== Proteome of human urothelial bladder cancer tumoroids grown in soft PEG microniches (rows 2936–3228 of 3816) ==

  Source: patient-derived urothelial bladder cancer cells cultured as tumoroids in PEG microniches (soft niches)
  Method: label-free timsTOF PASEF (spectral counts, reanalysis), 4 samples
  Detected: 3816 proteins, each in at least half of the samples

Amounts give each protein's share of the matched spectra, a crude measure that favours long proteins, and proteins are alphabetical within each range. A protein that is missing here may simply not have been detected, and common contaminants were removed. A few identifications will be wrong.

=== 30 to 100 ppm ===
  ABHD16A
  ACAD8
  ACOT11
  ACSL5
  ADAM17
  AKT1S1
  ALG3
  ANAPC5
  ANO10
  APIP
  APOBEC3C
  APPL1
  ARFGAP2
  ARHGAP35
  ARHGEF5
  ARL6IP4
  ARMH3
  ATAD3B
  ATL2
  ATOX1
  ATP6V0A2
  ATP8B1
  BABAM1
  BAIAP2
  BAZ1A
  BCAS2
  BCR
  BPHL
  BTAF1
  BTF3L4
  CARD19
  CCZ1B
  CD276
  CDC16
  CDC23
  CDK2
  CDKN2AIPNL
  CEBPB
  CEP170B
  CERS6
  CES2
  CETN2
  CFAP20
  CGN
  CHAF1B
  CLNS1A
  CLU
  CNOT7
  CNPY3
  COG7
  COL12A1
  COL17A1
  COMMD2
  COX15
  COX20
  CREG1
  CRYBG3
  CSNK1D
  CUX1
  CYBC1
  CYTH3/CYTH2
  DAG1
  DBR1
  DCAF5
  DDR1
  DDX51
  DHRS1
  DHTKD1
  DHX29
  DIDO1
  DIMT1
  DYNLL1
  ECI2
  EDC3
  EHMT1
  EIF4E2
  EIF4G3
  EP300
  EP400
  EPS8
  ERAP1
  EXOSC4
  EXOSC5
  FADD
  FANCD2
  FANCI
  FKBP5
  FNBP1L
  FNTA
  FOXRED1
  FRG1
  FRK
  GALNT7
  GCC2
  GDA
  GFM2
  GIT1
  GLIPR1
  GLYR1
  GMPR2
  GNAI1
  GNG10
  GNPDA2
  GOLM1
  GOLT1B
  GPRC5C
  GTF2B
  GTF2E2
  GTF2F2
  GTPBP1
  GUSB
  H2AZ1
  HAGH
  HEATR3
  HELLS
  HOOK3
  HTATIP2
  ICMT
  IDI1
  IFI35
  IL18
  IL1A
  INTS3
  INTS7
  IWS1
  KAT7
  KIAA1671
  KNOP1
  KNTC1
  KRR1
  KYAT3
  LAMB1
  LPCAT1
  LRRC40
  LSM14A
  LYRM4
  MAP2K4
  MCFD2
  MDN1
  MECP2
  MED1
  MED14
  MED18
  METTL13
  MGME1
  MMGT1
  MRPL53
  MRPS10
  MRPS17
  MRPS18B
  MRPS24
  MRPS30
  MT-ND1
  MT-ND4
  MT-ND5
  MTCH2
  MTFP1
  NDUFAB1
  NDUFB9
  NECTIN1
  NEDD1
  NEK9
  NELFA
  NELFE
  NMNAT1
  NOL7
  NOP10
  NRM
  NRP1
  NSUN5
  NUMB
  NXT1
  OAS1
  OCRL
  OSTF1
  OXA1L
  PANK4
  PARVA
  PAWR
  PAXBP1
  PAXX
  PCCB
  PDCL3
  PEF1
  PFKFB3
  PHLDA1
  PIGG
  PIP4P1
  PISD
  PLBD2
  PNPLA2
  POLR1E
  POU2F1
  PPP1R10
  PPP2CB
  PPP3R1
  PRPF38A
  PTGES3
  PTGR2
  Q6ZSR9, Uncharacterized protein FLJ45252
  QSOX1
  QTRT2
  RAB11FIP5
  RAB43
  RAB4B
  RAD23A
  RANBP9
  RAP1GDS1
  RBBP6
  RBM19
  RBM34
  RDH10
  RELA
  RELCH
  RETSAT
  REXO4
  RIOX2
  RNGTT
  RP2
  RPL29
  RPS29
  RPS6KA4
  RRAGA
  RRAS
  RRM2B
  RUNX1
  S100A2
  SAA1
  SCFD2
  SEC61G
  SENP3
  SEPTIN6
  SKIC3
  SLC12A6
  SLC35B2
  SMAD4
  SNX27
  SP100
  SPART
  SPECC1L
  SPINT2
  SPRYD7
  SRSF11
  SSH3
  STAMBP
  STK24
  SURF1
  SWAP70
  SYNE2
  TBC1D10A
  TBX3
  TELO2
  TENT4B
  THYN1
  TIA1
  TMED5
  TMEM209
  TMEM222
  TMEM230
  TMEM245
  TMEM38B
  TOMM20
  TP53BP2
  TP53I3
  TRAPPC4
  TRIM33
  TRMT1
  TRMT2A
  TSTD1
  TTI2
  TXLNG
  UBE2G2
  UBE2S
  UCK2
  UFSP2
  UNC119B
  UQCC2
  UTP11
  VANGL1
  VCPIP1
  VIPAS39
  VPS37B
  VPS4A
  WASF2
  WDR18
  WDR33
  XIAP
  YES1
  ZC3H11A
  ZC3HC1
  ZMYM2
  ZNF598
  ZNG1F